**Scn11a, Sodium channel protein type 11 subunit alpha in Mus musculus [Q9R053]**

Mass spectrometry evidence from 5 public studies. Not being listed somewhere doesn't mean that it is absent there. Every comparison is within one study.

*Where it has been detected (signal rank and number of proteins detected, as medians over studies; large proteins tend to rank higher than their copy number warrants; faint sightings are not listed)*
- stomach [no. 2500 of 7700 (1 study)]
- dorsal root ganglion [no. 2800 of 7900 (3 studies, 1700 to 3400)]

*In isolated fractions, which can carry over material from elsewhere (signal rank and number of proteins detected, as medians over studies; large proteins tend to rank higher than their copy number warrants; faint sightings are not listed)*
- striatum, synaptosomes [no. 2300 of 7800 (1 study)]

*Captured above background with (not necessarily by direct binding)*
- streptavidin pull-downs from plantar paw skin of adult mice fed biotin water | Advillin-Cre TurboID vs Cre-negative control, both given biotin water | quantified only in TurboID peripheral terminals (n=9)

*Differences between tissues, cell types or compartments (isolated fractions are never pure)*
- Mus musculus | dorsal spinal cord vs dorsal root ganglia | quantified only in DRG (n=6)